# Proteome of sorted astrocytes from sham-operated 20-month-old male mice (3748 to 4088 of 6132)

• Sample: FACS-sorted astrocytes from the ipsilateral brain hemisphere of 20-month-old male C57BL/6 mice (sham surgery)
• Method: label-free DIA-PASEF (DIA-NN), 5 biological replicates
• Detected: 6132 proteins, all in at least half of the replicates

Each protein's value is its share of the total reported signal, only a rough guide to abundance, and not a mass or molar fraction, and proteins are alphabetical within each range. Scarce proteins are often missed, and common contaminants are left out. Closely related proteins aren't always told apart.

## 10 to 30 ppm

• 1700017B05Rik
• Aatk
• Abca1
• Abcf3
• Abraxas2
• Ace2
• Acot9
• Acsm5
• Adam17
• Ado
• Akap8l
• Aldh8a1
• Amdhd2
• Amot
• Anapc2
• Anapc7
• Anks1a
• Ano10
• Ap3b2
• Apba2
• Arhgef2
• Arhgef40
• Arid2
• Arid4b
• Armh3
• Atp2a3
• Atpaf2
• Bag4
• Blzf1
• Bod1l
• Braf
• Brd7
• Bri3bp
• Bsn
• Cacna2d1
• Cactin
• Cacul1
• Camk2b
• Card19
• Carmil1
• Cbll1
• Cc2d1a
• Ccdc9
• Cct6b
• Ccz1
• Cd9
• Cdk16
• Cep128
• Cep135
• Cep350
• Cep43
• Ces2a
• Chchd1
• Clcn3
• Cnot3
• Cnot9
• Commd2
• Commd8
• Comtd1
• Coq6
• Crlf3
• Csnk1d
• Cul1
• Cwc27
• Cyp2c54
• Cyth3
• Dagla
• Dcaf1
• Dcaf8
• Dcakd
• Ddx47
• Dhx36
• Dip2b
• Dis3
• Dnajc19
• Dnal4
• Dnali1
• Dock7
• Dock9
• Ebna1bp2
• Ebp
• Ecpas
• Ehd4
• Elmo1
• Emc6
• Enpp2
• Enpp6
• Ergic2
• Erlin1
• Etfrf1
• Exosc3
• Fadd
• Faim
• Fam151b
• Fam185a
• Fam234b
• Fbxo38
• Fbxo7
• Fkbp5
• Fn1
• Frmd8
• Fxr2
• Gabarapl1
• Galk2
• Ganc
• Gatc
• Gigyf2
• Gle1
• Gng3
• Gnl1
• Golph3l
• Gstm3
• Gtf2a2
• Gtf3c2
• Hapln1
• Hbs1l
• Hexim1
• Hikeshi
• Hlcs
• Hsdl1
• Hspa12b
• Hspbp1
• Hykk
• Ifi35
• Ift46
• Ift52
• Igkv8-28
• Impact
• Inppl1
• Ints1
• Ints10
• Isg15
• Isoc2b
• Itpkb
• Iws1
• Jam2
• Jpt2
• Kcna1
• Kdm3b
• Kiaa0513
• Kif21a
• Klc2
• Lamtor5
• Larp4b
• Lars2
• Leo1
• Lpcat1
• Mad2l1bp
• Maged1
• Manea
• Map3k3
• Mbd3
• Mcm3ap
• Mdm1
• Med15
• Miga2
• Mipep
• Mospd2
• Mpo
• Mpp1
• Mre11
• Mrgbp
• Mrpl1
• Mrpl18
• Mrpl44
• Mrpl9
• Mrps10
• Mrps16
• Mrps18b
• Mrps25
• Mrps30
• Mrps6
• Mrrf
• Mrto4
• Mta3
• Mterf2
• Mthfd1l
• Mtmr1
• Mtmr6
• Myo1b
• Naglu
• Nasp
• Ncam2
• Negr1
• Nelfa
• Nemf
• Nhsl1
• Nid2
• Nmt2
• Nol3
• Nr2e1
• Nub1
• Oard1
• Osbpl2
• Osbpl9
• Otud7b
• Pals1
• Paox
• Parp12
• Pbdc1
• Pbx1
• Pcbp3
• Pcdhgc3
• Pcsk1n
• Pelo
• Pggt1b
• Pigg
• Pitpnm1
• Pkd2
• Pkp1
• Plcg1
• Plekhf2
• Plgrkt
• Plod3
• Pnkd
• Pofut1
• Ppm1h
• Ppm1l
• Ppox
• Ppp2r5b
• Ppp6r1
• Ppp6r2
• Prkca
• Prkci
• Prmt5
• Prpf39
• Prpf40b
• Q9D9H8, Mitochondrial protein C2orf69 homolog
• Rab3gap2
• Rabif
• Rap1gap
• Rasal1
• Rbm27
• Rbpms
• Reep6
• Retreg3
• Rfc4
• Rif1
• Rnf220
• Rorb
• Rpl21
• Rpp14
• Rps6kc1
• Rraga
• RtcA
• Rufy2
• Scaf4
• Scrg1
• Sdcbp
• Sdhaf1
• Sec24a
• Sec62
• Sgtb
• Sh3pxd2b
• Shroom2
• Sil1
• Ski
• Slc12a5
• Slc20a2
• Slc25a21
• Slc25a23
• Slc30a1
• Slc38a10
• Slco1c1
• Smad4
• Smap1
• Smap2
• Smpdl3b
• Smurf1
• Snph
• Sntb2
• Spg7
• Ss18
• Ss18l1
• Ssx2ip
• Stat5b
• Stau1
• Steep1
• Stx17
• Szrd1
• Taf9b
• Tax1bp1
• Tbc1d17
• Tbc1d22a
• Tgfbrap1
• Thumpd3
• Timm29
• Tinagl1
• Tlcd1
• Tmed3
• Tmem106b
• Tmem129
• Tmem209
• Tmem230
• Tmem30a
• Tmem59
• Tnik
• Tnpo2
• Tnrc6b
• Trim12a
• Trip12
• Trrap
• Tsc1
• Tspan9
• Ttc5
• Ttn
• Tubg1
• Uba6
• Ubap1
• Ube2r2
• Ubl7
• Ugdh
• Ugt1a6
• Upp1
• Uqcc6
• Usp10
• Usp11
• Utp15
• Utp6
• Vac14
• Vamp1
• Vipas39
• Virma
• Vps33a
• Vps72
• Wapl
• Washc5
• Wdr37
• Wdr47
• Wdr75
• Wdr83
• Wipf1
• Xrcc4
• Xylb
• Zkscan3
• Zmiz1
• Zmynd11
• Znf219
• Znf512
• Znfx1
• Zpr1